# COX15 – Uncharacterized protein, Gallus gallus

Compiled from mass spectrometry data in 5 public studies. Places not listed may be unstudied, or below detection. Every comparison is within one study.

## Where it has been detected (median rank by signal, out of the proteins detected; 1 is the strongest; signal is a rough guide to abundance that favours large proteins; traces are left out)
  DT40 cells | #3400 of 6100 (1 study)
  liver | #3200 of 5300 (1 study)
  midbrain | #3500 of 5800 (1 study)
  chondrogenic micromass culture | #4100 of 5900 (1 study)

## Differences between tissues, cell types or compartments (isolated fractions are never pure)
  Gallus gallus embryo cells; migrasomes (trypsin) vs cell body: 1.4× higher (n=2)